== Gallus gallus DNAJC3 (DnaJ homolog subfamily C member 3) ==

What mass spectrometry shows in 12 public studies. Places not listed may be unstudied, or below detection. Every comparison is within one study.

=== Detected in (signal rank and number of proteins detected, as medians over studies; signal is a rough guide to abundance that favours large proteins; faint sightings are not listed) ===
* eggshell — no. 65 of 95 (1 study)
* liver — no. 980 of 5300 (1 study)
* DF-1 cells (Gallus gallus with Infectious bursal disease virus) — no. 960 of 2900 (1 study)
* blood plasma — no. 460 of 660 (1 study)
* DF-1 cells — no. 1100 of 2800 (1 study)
* chondrogenic micromass culture — no. 1800 of 5900 (1 study)
* embryonic fibroblasts — no. 1100 of 2300 (1 study)
* DT40 cells — no. 1900 of 5100 (2 studies, 1600 to 2100)
* brain — no. 2600 of 6300 (1 study)
* bursa of Fabricius (Gallus gallus with Reticuloendotheliosis virus) — no. 3100 of 5600 (1 study)

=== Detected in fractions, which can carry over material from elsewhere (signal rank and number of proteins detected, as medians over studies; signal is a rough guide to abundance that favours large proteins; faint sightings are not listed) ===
* pectoralis major muscle, sarcoplasmic reticulum — no. 500 of 1700 (1 study)

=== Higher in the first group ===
* day 15 vs day 1 of chondrogenic culture, in chondrogenic micromass cultures from chicken embryonic limb bud chondroprogenitor cells: 3.2× (n=3)
* day 6 vs day 1 of chondrogenic culture, in chondrogenic micromass cultures from chicken embryonic limb bud chondroprogenitor cells: 2× (n=3)

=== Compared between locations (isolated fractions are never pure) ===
* migrasomes (collagen) vs cell body, in Gallus gallus embryo cells: 2.8× higher (n=3)
* migrasomes (trypsin) vs cell body, in Gallus gallus embryo cells: 2.9× higher (n=2)